Rattus norvegicus Taf7 (TATA-box binding protein associated factor 7)

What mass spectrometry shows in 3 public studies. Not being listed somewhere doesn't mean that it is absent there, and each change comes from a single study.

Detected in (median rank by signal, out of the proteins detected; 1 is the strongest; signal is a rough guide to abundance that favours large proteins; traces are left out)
heart primordium — #1500 of 7200 (1 study)
primitive heart tube — #2400 of 7100 (1 study)
bone marrow mesenchymal stromal cells — #4500 of 7300 (1 study)
neurointermediate lobe of pituitary — #4500 of 7000 (1 study)